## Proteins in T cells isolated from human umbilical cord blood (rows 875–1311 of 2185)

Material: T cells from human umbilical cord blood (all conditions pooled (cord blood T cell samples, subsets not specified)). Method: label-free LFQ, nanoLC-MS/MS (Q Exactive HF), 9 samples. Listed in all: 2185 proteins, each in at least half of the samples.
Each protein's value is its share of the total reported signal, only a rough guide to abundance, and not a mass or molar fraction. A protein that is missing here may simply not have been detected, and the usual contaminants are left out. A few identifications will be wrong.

symbol,description,amount (ppm),detected in
PFAS,Phosphoribosylformylglycinamidine synthase,130,8/9
ACADVL,"Very long-chain specific acyl-CoA dehydrogenase, mitochondrial",130,9/9
PDAP1,28 kDa heat- and acid-stable phosphoprotein,130,9/9
COPE,Coatomer subunit epsilon,130,9/9
PRPF40A,Pre-mRNA-processing factor 40 homolog A,130,9/9
PHF5A,PHD finger-like domain-containing protein 5A,130,9/9
UQCRH,"Cytochrome b-c1 complex subunit 6, mitochondrial",130,9/9
HSPH1,Heat shock protein 105 kDa,130,9/9
ATP6V1B2,"V-type proton ATPase subunit B, brain isoform",130,9/9
RPL27,Large ribosomal subunit protein eL27,130,9/9
UNC13D,Protein unc-13 homolog D,130,9/9
TMED10,Transmembrane emp24 domain-containing protein 10,130,9/9
TARS1,"Threonine--tRNA ligase 1, cytoplasmic",130,9/9
SOD2,"Superoxide dismutase [Mn], mitochondrial",130,9/9
DDOST,Dolichyl-diphosphooligosaccharide--protein glycosyltransferase 48 kDa subunit,130,9/9
ATP6V1A,V-type proton ATPase catalytic subunit A,130,9/9
ZNF22,Zinc finger protein 22,130,9/9
LSM6,U6 snRNA-associated Sm-like protein LSm6,130,9/9
SNRNP40,U5 small nuclear ribonucleoprotein 40 kDa protein,130,9/9
NAP1L1,Nucleosome assembly protein 1-like 1,130,9/9
DCTN2,Dynactin subunit 2,130,9/9
CPNE3,Copine-3,130,9/9
PSMD5,26S proteasome non-ATPase regulatory subunit 5,130,9/9
JPT1,Jupiter microtubule associated homolog 1,130,9/9
CASP3,Caspase-3,130,9/9
CBR1,Carbonyl reductase [NADPH] 1,130,9/9
USO1,General vesicular transport factor p115,130,9/9
RBM4/RBM4B,RNA-binding protein 4,130,9/9
SUGT1,Protein SGT1 homolog,130,9/9
CARHSP1,Calcium-regulated heat-stable protein 1,130,9/9
SKAP1,Src kinase-associated phosphoprotein 1,130,9/9
NDUFA4,Cytochrome c oxidase subunit NDUFA4,130,9/9
NSUN2,RNA cytosine C(5)-methyltransferase NSUN2,130,9/9
RPL35A,Large ribosomal subunit protein eL33,130,9/9
ARHGAP4,Rho GTPase-activating protein 4,120,8/9
LSM2,U6 snRNA-associated Sm-like protein LSm2,120,9/9
WBP11,WW domain-binding protein 11,120,9/9
ACAT2,"Acetyl-CoA acetyltransferase, cytosolic",120,8/9
ELMO1,Engulfment and cell motility protein 1,120,9/9
PRKACB,cAMP-dependent protein kinase catalytic subunit beta,120,9/9
COX6C,Cytochrome c oxidase subunit 6C,120,8/9
TAP1,Antigen peptide transporter 1,120,9/9
ZRANB2,Zinc finger Ran-binding domain-containing protein 2,120,9/9
CACYBP,Calcyclin-binding protein,120,9/9
CPS1,"Carbamoyl-phosphate synthase [ammonia], mitochondrial",120,9/9
MYH10,Myosin-10,120,9/9
SMAP,Small acidic protein,120,9/9
FAM98B,Protein FAM98B,120,9/9
IKZF1,DNA-binding protein Ikaros,120,9/9
NUP93,Nuclear pore complex protein Nup93,120,9/9
CLTB,Clathrin light chain B,120,9/9
FEN1,Flap endonuclease 1,120,9/9
PSMD4,26S proteasome non-ATPase regulatory subunit 4,120,9/9
ATP5MG,"ATP synthase F(0) complex subunit g, mitochondrial",120,9/9
NDUFS3,"NADH dehydrogenase [ubiquinone] iron-sulfur protein 3, mitochondrial",120,9/9
STRN,Striatin,120,9/9
TUBB8,Tubulin beta-8 chain,120,9/9
ENO2,Gamma-enolase,120,8/9
CDC5L,Cell division cycle 5-like protein,120,9/9
THYN1,Thymocyte nuclear protein 1,120,9/9
VAMP8,Vesicle-associated membrane protein 8,120,9/9
DR1,Protein Dr1,120,9/9
COPS4,COP9 signalosome complex subunit 4,120,9/9
ELOC,Elongin-C,120,8/9
GBP1,Guanylate-binding protein 1,120,9/9
ICAM3,Intercellular adhesion molecule 3,120,9/9
CD48,CD48 antigen,120,9/9
ANXA3,Annexin A3,120,6/9
HEXB,Beta-hexosaminidase subunit beta,120,9/9
RPL34,Large ribosomal subunit protein eL34,120,9/9
NCKAP1L,Nck-associated protein 1-like,120,9/9
PTPN11,Tyrosine-protein phosphatase non-receptor type 11,120,9/9
ARL6IP5,PRA1 family protein 3,120,9/9
HIBCH,"3-hydroxyisobutyryl-CoA hydrolase, mitochondrial",120,9/9
GARS1,Glycine--tRNA ligase,120,9/9
CHORDC1,Cysteine and histidine-rich domain-containing protein 1,120,9/9
RPRD1B,Regulation of nuclear pre-mRNA domain-containing protein 1B,120,9/9
RANGAP1,Ran GTPase-activating protein 1,120,9/9
RAB5C,Ras-related protein Rab-5C,120,9/9
NIPSNAP1,Protein NipSnap homolog 1,120,9/9
TMX1,Thioredoxin-related transmembrane protein 1,110,9/9
RBP4,Retinol-binding protein 4,110,8/9
TFAM,"Transcription factor A, mitochondrial",110,9/9
PPP1CB,Serine/threonine-protein phosphatase PP1-beta catalytic subunit,110,9/9
PSMD10,26S proteasome non-ATPase regulatory subunit 10,110,9/9
PLCG1,"1-phosphatidylinositol 4,5-bisphosphate phosphodiesterase gamma-1",110,9/9
TBL1XR1,F-box-like/WD repeat-containing protein TBL1XR1,110,9/9
RPL8,Large ribosomal subunit protein uL2,110,9/9
CBFB,Core-binding factor subunit beta,110,9/9
GLRX3,Glutaredoxin-3,110,9/9
SACM1L,Phosphatidylinositol-3-phosphatase SAC1,110,9/9
SF3B4,Splicing factor 3B subunit 4,110,9/9
DFFA,DNA fragmentation factor subunit alpha,110,9/9
RPL13A,Large ribosomal subunit protein uL13,110,8/9
TPP2,Tripeptidyl-peptidase 2,110,9/9
PREP,Prolyl endopeptidase,110,9/9
SRP72,Signal recognition particle subunit SRP72,110,9/9
DDX19A,ATP-dependent RNA helicase DDX19A,110,9/9
SRSF11,Serine/arginine-rich splicing factor 11,110,9/9
PRPF6,Pre-mRNA-processing factor 6,110,9/9
CYC1,"Cytochrome c1, heme protein, mitochondrial",110,9/9
CSNK2B,Casein kinase II subunit beta,110,9/9
SRRM1,Serine/arginine repetitive matrix protein 1,110,9/9
ABCF1,ATP-binding cassette sub-family F member 1,110,9/9
PTPA,Serine/threonine-protein phosphatase 2A activator,110,9/9
RPL18A,Large ribosomal subunit protein eL20,110,9/9
RSL1D1,Ribosomal L1 domain-containing protein 1,110,9/9
DDX21,Nucleolar RNA helicase 2,110,9/9
SEC31A,Protein transport protein Sec31A,110,9/9
NDUFA9,"NADH dehydrogenase [ubiquinone] 1 alpha subcomplex subunit 9, mitochondrial",110,9/9
RPL36AL/RPL36A,Ribosomal protein eL42-like,110,9/9
CAPN2,Calpain-2 catalytic subunit,110,9/9
IARS2,"Isoleucine--tRNA ligase, mitochondrial",110,9/9
NUP50,Nuclear pore complex protein Nup50,110,9/9
SMARCA4,SWI/SNF-related matrix-associated actin-dependent regulator of chromatin subfamily A member 4,110,8/9
GSTK1,Glutathione S-transferase kappa 1,110,9/9
RASAL3,RAS protein activator like-3,110,8/9
ARHGEF6,Rho guanine nucleotide exchange factor 6,110,9/9
RIPOR2,Rho family-interacting cell polarization regulator 2,110,9/9
CNBP,CCHC-type zinc finger nucleic acid binding protein,110,9/9
EIF4G1,Eukaryotic translation initiation factor 4 gamma 1,110,9/9
RAD23A,UV excision repair protein RAD23 homolog A,110,9/9
MTAP,S-methyl-5'-thioadenosine phosphorylase,110,9/9
RAE1,mRNA export factor RAE1,110,9/9
WARS1,"Tryptophan--tRNA ligase, cytoplasmic",100,9/9
PRPSAP2,Phosphoribosyl pyrophosphate synthase-associated protein 2,100,9/9
PSMC1,26S proteasome regulatory subunit 4,100,8/9
RARS1,"Arginine--tRNA ligase, cytoplasmic",100,8/9
HDGFL2,Hepatoma-derived growth factor-related protein 2,100,9/9
CAPRIN1,Caprin-1,100,9/9
PHPT1,14 kDa phosphohistidine phosphatase,100,9/9
AIMP1,Aminoacyl tRNA synthase complex-interacting multifunctional protein 1,100,9/9
XRN2,5'-3' exoribonuclease 2,100,9/9
DDT/DDTL,D-dopachrome decarboxylase,100,8/9
PIK3R1,Phosphatidylinositol 3-kinase regulatory subunit alpha,100,9/9
BTF3,Transcription factor BTF3,100,9/9
ARHGAP1,Rho GTPase-activating protein 1,100,9/9
HPCAL1/HPCA,Hippocalcin-like protein 1,100,9/9
RNPS1,RNA-binding protein with serine-rich domain 1,100,9/9
STAM/STAM2,Signal transducing adapter molecule 1,100,7/9
CZIB,CXXC motif containing zinc binding protein,100,9/9
CUTA,Protein CutA,100,9/9
ACAT1,"Acetyl-CoA acetyltransferase, mitochondrial",100,9/9
CSNK2A1/CSNK2A3,Casein kinase II subunit alpha,100,9/9
LRRC47,Leucine-rich repeat-containing protein 47,99,9/9
EIF3D,Eukaryotic translation initiation factor 3 subunit D,99,9/9
NIPSNAP3A,Protein NipSnap homolog 3A,99,9/9
HUWE1,E3 ubiquitin-protein ligase HUWE1,99,9/9
PHGDH,D-3-phosphoglycerate dehydrogenase,99,8/9
ERP44,Endoplasmic reticulum resident protein 44,99,9/9
PDCD5,Programmed cell death protein 5,98,9/9
SMARCE1,SWI/SNF-related matrix-associated actin-dependent regulator of chromatin subfamily E member 1,98,9/9
PRKCB,Protein kinase C beta type,98,9/9
DSTN,Destrin,98,8/9
C11orf54,Ester hydrolase C11orf54,98,9/9
ROCK1,Rho-associated protein kinase 1,97,9/9
SHMT2,"Serine hydroxymethyltransferase, mitochondrial",97,9/9
RETN,Resistin,97,7/9
TXNDC12,Thioredoxin domain-containing protein 12,97,9/9
STK38,Serine/threonine-protein kinase 38,97,9/9
FUBP3,Far upstream element-binding protein 3,97,8/9
DNAJA2,DnaJ homolog subfamily A member 2,97,9/9
RPS29,Small ribosomal subunit protein uS14,96,7/9
SEC22B,Vesicle-trafficking protein SEC22b,96,9/9
NDUFS2,"NADH dehydrogenase [ubiquinone] iron-sulfur protein 2, mitochondrial",96,9/9
DLAT,"Dihydrolipoyllysine-residue acetyltransferase component of pyruvate dehydrogenase complex, mitochondrial",96,9/9
GPX1,Glutathione peroxidase 1,96,9/9
VPS4B,Vacuolar protein sorting-associated protein 4B,96,9/9
PPP6C,Serine/threonine-protein phosphatase 6 catalytic subunit,96,9/9
KPNA4,Importin subunit alpha-3,95,9/9
SPN,Leukosialin,95,9/9
MRE11,Double-strand break repair protein MRE11,95,8/9
PLPBP,Pyridoxal phosphate homeostasis protein,95,9/9
APBB1IP,Amyloid beta A4 precursor protein-binding family B member 1-interacting protein,95,9/9
LETM1,Mitochondrial proton/calcium exchanger protein,94,9/9
RO60,RNA-binding protein RO60,94,9/9
ASAH1,Acid ceramidase,94,9/9
PPP6R1,Serine/threonine-protein phosphatase 6 regulatory subunit 1,93,9/9
MAT2B,Methionine adenosyltransferase 2 subunit beta,93,8/9
FARSA,Phenylalanine--tRNA ligase alpha subunit,93,9/9
SNRPC,U1 small nuclear ribonucleoprotein C,93,9/9
TOMM70,Mitochondrial import receptor subunit TOM70,93,8/9
S100B,Protein S100-B,93,8/9
LCN2,Neutrophil gelatinase-associated lipocalin,93,6/9
HYOU1,Hypoxia up-regulated protein 1,93,9/9
METAP2,Methionine aminopeptidase 2,93,8/9
TIMM9,Mitochondrial import inner membrane translocase subunit Tim9,93,8/9
NDUFA8,NADH dehydrogenase [ubiquinone] 1 alpha subcomplex subunit 8,93,9/9
PTK2B,Protein-tyrosine kinase 2-beta,92,8/9
RBM25,RNA-binding protein 25,92,9/9
GRHPR,Glyoxylate reductase/hydroxypyruvate reductase,92,9/9
LYPLA1,Acyl-protein thioesterase 1,92,9/9
WDR82,WD repeat-containing protein 82,92,8/9
PDS5A,Sister chromatid cohesion protein PDS5 homolog A,91,9/9
PFDN6,Prefoldin subunit 6,91,9/9
WASF2,Actin-binding protein WASF2,91,9/9
SRSF5,Serine/arginine-rich splicing factor 5,91,9/9
RAB8B,Ras-related protein Rab-8B,91,9/9
AP2A2,AP-2 complex subunit alpha-2,91,9/9
EPX,Eosinophil peroxidase,90,9/9
TERF2IP,Telomeric repeat-binding factor 2-interacting protein 1,90,9/9
RNPEP,Aminopeptidase B,90,8/9
PYCARD,Apoptosis-associated speck-like protein containing a CARD,90,9/9
LUC7L3,Luc7-like protein 3,90,9/9
CD247,T-cell surface glycoprotein CD3 zeta chain,90,9/9
LMAN2,Vesicular integral-membrane protein VIP36,90,9/9
PPP1R7,Protein phosphatase 1 regulatory subunit 7,90,9/9
MAX,Protein max,90,9/9
HARS1,"Histidine--tRNA ligase, cytoplasmic",89,9/9
BTF3L4,Transcription factor BTF3 homolog 4,89,9/9
GMPS,GMP synthase [glutamine-hydrolyzing],89,9/9
PPIH,Peptidyl-prolyl cis-trans isomerase H,88,8/9
HTATSF1,17S U2 SnRNP complex component HTATSF1,88,9/9
DDAH2,Putative hydrolase DDAH2,88,9/9
NDUFA13,NADH dehydrogenase [ubiquinone] 1 alpha subcomplex subunit 13,88,9/9
CTSB,Cathepsin B,87,8/9
SLTM,SAFB-like transcription modulator,87,9/9
TIPRL,TIP41-like protein,87,8/9
SMCHD1,Structural maintenance of chromosomes flexible hinge domain-containing protein 1,87,9/9
ATP5ME,"ATP synthase F(0) complex subunit e, mitochondrial",87,9/9
LNPEP,Leucyl-cystinyl aminopeptidase,86,8/9
CTSS,Cathepsin S,86,8/9
RAVER1,Ribonucleoprotein PTB-binding 1,86,9/9
MTCH2,Mitochondrial carrier homolog 2,86,9/9
DNPEP,Aspartyl aminopeptidase,86,7/9
PSMD12,26S proteasome non-ATPase regulatory subunit 12,86,9/9
ETHE1,"Persulfide dioxygenase ETHE1, mitochondrial",86,9/9
GLG1,Golgi apparatus protein 1,86,9/9
COPZ1,Coatomer subunit zeta-1,85,9/9
UBLCP1,Ubiquitin-like domain-containing CTD phosphatase 1,84,9/9
GNAI3,Guanine nucleotide-binding protein G(i) subunit alpha-3,84,9/9
PDS5B,Sister chromatid cohesion protein PDS5 homolog B,84,9/9
C9orf78,Splicing factor C9orf78,84,7/9
MOB1A/MOB1B,MOB kinase activator 1A,84,9/9
FLOT1,Flotillin-1,84,9/9
KTN1,Kinectin,84,9/9
AKR7A2,Aflatoxin B1 aldehyde reductase member 2,84,9/9
MPI,Mannose-6-phosphate isomerase,84,9/9
SUCLA2,"Succinate--CoA ligase [ADP-forming] subunit beta, mitochondrial",84,9/9
ITPA,Inosine triphosphate pyrophosphatase,84,8/9
ABCE1,ATP-binding cassette sub-family E member 1,84,9/9
CD3G,T-cell surface glycoprotein CD3 gamma chain,84,9/9
RPL31,Large ribosomal subunit protein eL31,83,5/9
NARS1,"Asparagine--tRNA ligase, cytoplasmic",83,9/9
VAV1,Proto-oncogene vav,83,9/9
NUP62,Nuclear pore glycoprotein p62,83,9/9
PSMD14,26S proteasome non-ATPase regulatory subunit 14,83,9/9
CAB39,Calcium-binding protein 39,83,9/9
TSNAX,Translin-associated protein X,82,9/9
GET3,ATPase GET3,82,9/9
LAMP2,Lysosome-associated membrane glycoprotein 2,82,9/9
M6PR,Cation-dependent mannose-6-phosphate receptor,82,9/9
TIAL1,Nucleolysin TIAR,82,9/9
OLA1,Obg-like ATPase 1,81,9/9
WDR12,Ribosome biogenesis protein WDR12,81,9/9
SRM,Spermidine synthase,81,9/9
CIAPIN1,Anamorsin,81,8/9
NAGK,N-acetyl-D-glucosamine kinase,80,9/9
DYNC1I2,Cytoplasmic dynein 1 intermediate chain 2,80,9/9
GATAD2B,Transcriptional repressor p66-beta,80,9/9
NDUFA5,NADH dehydrogenase [ubiquinone] 1 alpha subcomplex subunit 5,80,9/9
LARS1,"Leucine--tRNA ligase, cytoplasmic",80,9/9
SNRPB2,U2 small nuclear ribonucleoprotein B'',79,9/9
CWC15,Spliceosome-associated protein CWC15 homolog,79,8/9
TRA2A,Transformer-2 protein homolog alpha,79,9/9
RCC1,Regulator of chromosome condensation,79,9/9
NDUFV2,"NADH dehydrogenase [ubiquinone] flavoprotein 2, mitochondrial",79,9/9
IST1,IST1 homolog,79,9/9
MAP2K2,Dual specificity mitogen-activated protein kinase kinase 2,79,9/9
YLPM1,YLP motif-containing protein 1,78,9/9
BAX,Apoptosis regulator BAX,78,9/9
BLMH,Bleomycin hydrolase,78,9/9
MARS1,"Methionine--tRNA ligase, cytoplasmic",78,8/9
FGD3,"FYVE, RhoGEF and PH domain-containing protein 3",78,8/9
DCTN1,Dynactin subunit 1,78,7/9
RBX1,E3 ubiquitin-protein ligase RBX1,78,8/9
ZNF512,Zinc finger protein 512,77,9/9
DNPH1,5-hydroxymethyl-dUMP N-hydrolase,77,7/9
FLII,Protein flightless-1 homolog,77,9/9
PEF1,Peflin,77,9/9
CAMK2D,Calcium/calmodulin-dependent protein kinase type II subunit delta,76,9/9
UPF1,Regulator of nonsense transcripts 1,76,9/9
FDPS,Farnesyl pyrophosphate synthase,76,9/9
HOOK3,Protein Hook homolog 3,76,9/9
BRCC3,Lys-63-specific deubiquitinase BRCC36,76,9/9
DENR,Density-regulated protein,76,9/9
RPS26/RPS26P11,Small ribosomal subunit protein eS26,76,8/9
MESD,LRP chaperone MESD,75,9/9
ACTR1A,Alpha-centractin,75,9/9
NAE1,NEDD8-activating enzyme E1 regulatory subunit,75,8/9
ATP1B3,Sodium/potassium-transporting ATPase subunit beta-3,75,9/9
CD47,Leukocyte surface antigen CD47,75,7/9
SF3B6,Splicing factor 3B subunit 6,75,9/9
GOT1,"Aspartate aminotransferase, cytoplasmic",74,9/9
UBXN1,UBX domain-containing protein 1,74,9/9
EIF3H,Eukaryotic translation initiation factor 3 subunit H,74,8/9
PPIL1,Peptidyl-prolyl cis-trans isomerase-like 1,74,9/9
GIT2,ARF GTPase-activating protein GIT2,74,9/9
DPY30,Protein dpy-30 homolog,74,9/9
GCN1,Stalled ribosome sensor GCN1,74,8/9
CGGBP1,CGG triplet repeat-binding protein 1,74,9/9
NUP98,Nuclear pore complex protein Nup98-Nup96,73,9/9
AGK,"Acylglycerol kinase, mitochondrial",73,9/9
NAT10,RNA cytidine acetyltransferase,73,8/9
COPS2,COP9 signalosome complex subunit 2,73,9/9
GFUS,GDP-L-fucose synthase,73,9/9
PRPF31,U4/U6 small nuclear ribonucleoprotein Prp31,73,9/9
WDR18,WD repeat-containing protein 18,73,9/9
GBP2,Guanylate-binding protein 2,73,9/9
RAB10,Ras-related protein Rab-10,73,9/9
LSM7,U6 snRNA-associated Sm-like protein LSm7,72,9/9
BRD4,Bromodomain-containing protein 4,72,9/9
CHERP,Calcium homeostasis endoplasmic reticulum protein,72,9/9
THEMIS,Protein THEMIS,72,9/9
SLC25A12,"Electrogenic aspartate/glutamate antiporter SLC25A12, mitochondrial",72,8/9
EIF3K,Eukaryotic translation initiation factor 3 subunit K,72,8/9
EDF1,Endothelial differentiation-related factor 1,71,7/9
S100P,Protein S100-P,71,8/9
HINT2,Adenosine 5'-monophosphoramidase HINT2,71,9/9
UBA3,NEDD8-activating enzyme E1 catalytic subunit,71,9/9
GLYR1,Cytokine-like nuclear factor N-PAC,71,9/9
AKNA,Microtubule organization protein AKNA,71,6/9
ABHD10,"Palmitoyl-protein thioesterase ABHD10, mitochondrial",71,9/9
OXSR1,Serine/threonine-protein kinase OSR1,70,9/9
GPX4,Phospholipid hydroperoxide glutathione peroxidase GPX4,70,8/9
PPIL3,Peptidyl-prolyl cis-trans isomerase-like 3,70,9/9
THUMPD1,THUMP domain-containing protein 1,70,9/9
DCXR,L-xylulose reductase,70,9/9
TTLL12,Tubulin--tyrosine ligase-like protein 12,70,9/9
RAB8A,Ras-related protein Rab-8A,70,9/9
MNDA,Myeloid cell nuclear differentiation antigen,70,9/9
EIF3M,Eukaryotic translation initiation factor 3 subunit M,70,9/9
DDX6,Probable ATP-dependent RNA helicase DDX6,70,9/9
BZW1,eIF5-mimic protein 2,70,9/9
LSM14A,Protein LSM14 homolog A,70,8/9
SAMM50,Sorting and assembly machinery component 50 homolog,69,7/9
SNX3,Sorting nexin-3,69,9/9
NUP133,Nuclear pore complex protein Nup133,69,9/9
GZMM,Granzyme M,69,8/9
PFDN2,Prefoldin subunit 2,69,8/9
NMT1,Glycylpeptide N-tetradecanoyltransferase 1,69,9/9
PITHD1,PITH domain-containing protein 1,69,9/9
HEXA,Beta-hexosaminidase subunit alpha,69,9/9
IQGAP2,Ras GTPase-activating-like protein IQGAP2,69,9/9
RPL35,Large ribosomal subunit protein uL29,68,6/9
VTA1,Vacuolar protein sorting-associated protein VTA1 homolog,68,9/9
CUTC,Copper homeostasis protein cutC homolog,68,9/9
GLS,"Glutaminase kidney isoform, mitochondrial",68,8/9
GCA,Grancalcin,68,9/9
GRK2,Beta-adrenergic receptor kinase 1,68,9/9
GAR1,H/ACA ribonucleoprotein complex subunit 1,68,9/9
RAB2A/RAB2B,Ras-related protein Rab-2A,68,9/9
GNAS,Guanine nucleotide-binding protein G(s) subunit alpha isoforms short,68,9/9
IGHG1,Immunoglobulin gamma-1 heavy chain,68,9/9
CSRP1,Cysteine and glycine-rich protein 1,68,8/9
SCP2,Sterol carrier protein 2,68,9/9
RNASEH2A,Ribonuclease H2 subunit A,68,9/9
MAPRE2,Microtubule-associated protein RP/EB family member 2,67,7/9
CNPY2,Protein canopy homolog 2,67,9/9
DOCK10,Dedicator of cytokinesis protein 10,67,9/9
NDUFA10,"NADH dehydrogenase [ubiquinone] 1 alpha subcomplex subunit 10, mitochondrial",67,9/9
NEK9,Serine/threonine-protein kinase Nek9,67,9/9
CHMP4A,Charged multivesicular body protein 4a,67,8/9
NIT2,Omega-amidase NIT2,67,8/9
CYB5R3,NADH-cytochrome b5 reductase 3,67,9/9
USP39,Ubiquitin carboxyl-terminal hydrolase 39,67,9/9
PACSIN2,Protein kinase C and casein kinase substrate in neurons protein 2,67,9/9
MGMT,Methylated-DNA--protein-cysteine methyltransferase,67,8/9
OPTN,Optineurin,67,9/9
COX7C,"Cytochrome c oxidase subunit 7C, mitochondrial",67,9/9
UBE2D2/UBE2D3,Ubiquitin-conjugating enzyme E2 D2,67,7/9
LANCL1,Glutathione S-transferase LANCL1,67,8/9
SKIC8,Superkiller complex protein 8,66,9/9
EIF2B1,Translation initiation factor eIF2B subunit alpha,66,5/9
LONP1,"Lon protease homolog, mitochondrial",66,9/9
HDHD2,Haloacid dehalogenase-like hydrolase domain-containing protein 2,66,9/9
CHCHD2/CHCHD2P9,Coiled-coil-helix-coiled-coil-helix domain-containing protein 2,66,8/9
STAT5B,Signal transducer and activator of transcription 5B,66,9/9
PBDC1,Protein PBDC1,66,9/9
RPL21,Large ribosomal subunit protein eL21,65,7/9
ATP5MF,"ATP synthase F(0) complex subunit f, mitochondrial",65,9/9
GIMAP7,GTPase IMAP family member 7,65,9/9
CD7,T-cell antigen CD7,65,6/9
USP9X,Ubiquitin carboxyl-terminal hydrolase 9X,65,8/9
BCAS2,Pre-mRNA-splicing factor SPF27,65,8/9
STOM,Stomatin,65,8/9
ATL3,Atlastin-3,64,9/9
CREB1,Cyclic AMP-responsive element-binding protein 1,64,9/9
COPS3,COP9 signalosome complex subunit 3,64,9/9
PPP5C,Serine/threonine-protein phosphatase 5,64,9/9
DOK2,Docking protein 2,64,9/9
GSTM1/GSTM4,Glutathione S-transferase Mu 1,63,7/9
CISD1,CDGSH iron-sulfur domain-containing protein 1,63,9/9
MYG1,MYG1 exonuclease,63,8/9
BPNT1,"3'(2'),5'-bisphosphate nucleotidase 1",63,9/9
POLR2H,"DNA-directed RNA polymerases I, II, and III subunit RPABC3",63,8/9
PLRG1,Pleiotropic regulator 1,63,9/9
OSGEP,tRNA N6-adenosine threonylcarbamoyltransferase,63,9/9
RASGRP2,RAS guanyl-releasing protein 2,63,9/9
EIF4E,Eukaryotic translation initiation factor 4E,63,8/9
PITPNB,Phosphatidylinositol transfer protein beta isoform,63,7/9
PSMB7,Proteasome subunit beta type-7,63,8/9
PSMD9,26S proteasome non-ATPase regulatory subunit 9,63,9/9
RBM12,RNA-binding protein 12,63,7/9
CAMK4,Calcium/calmodulin-dependent protein kinase type IV,63,9/9
PDCD10,Programmed cell death protein 10,63,8/9
UCHL3,Ubiquitin carboxyl-terminal hydrolase isozyme L3,63,9/9
FLOT2,Flotillin-2,63,9/9
EML2,Echinoderm microtubule-associated protein-like 2,63,9/9
TUBA1A/TUBA3D/TUBA3C/…,Tubulin alpha-1A chain,62,9/9
RNASE3,Eosinophil cationic protein,62,6/9
MTDH,Protein LYRIC,62,9/9
SNX6,Sorting nexin-6,62,8/9
IDH1,Isocitrate dehydrogenase [NADP] cytoplasmic,62,9/9
POLR2E,"DNA-directed RNA polymerases I, II, and III subunit RPABC1",62,8/9
CALU,Calumenin,61,9/9
PSME3,Proteasome activator complex subunit 3,61,9/9
TECR,Very-long-chain enoyl-CoA reductase,61,7/9
OLFM4,Olfactomedin-4,61,6/9
ETF1,Eukaryotic peptide chain release factor subunit 1,61,9/9
DNAJA1,DnaJ homolog subfamily A member 1,61,9/9
PRKCH,Protein kinase C eta type,61,9/9
NCBP1,Nuclear cap-binding protein subunit 1,60,8/9
PFDN1,Prefoldin subunit 1,60,9/9
CD2AP,CD2-associated protein,60,9/9
NDRG1,Protein NDRG1,60,9/9
YY1/YY2,Transcriptional repressor protein YY1,60,9/9
STOML2,"Stomatin-like protein 2, mitochondrial",60,9/9
HEBP2,Heme-binding protein 2,60,9/9
ARF5,ADP-ribosylation factor 5,60,8/9
TMED2,Transmembrane emp24 domain-containing protein 2,59,7/9
PPP3CA,Protein phosphatase 3 catalytic subunit alpha,59,8/9
NDUFV1,"NADH dehydrogenase [ubiquinone] flavoprotein 1, mitochondrial",59,8/9
LYPLA2,Acyl-protein thioesterase 2,59,8/9
CPSF7,Cleavage and polyadenylation specificity factor subunit 7,59,8/9
RPS15,Small ribosomal subunit protein uS19,59,6/9
NAXE,NAD(P)H-hydrate epimerase,59,9/9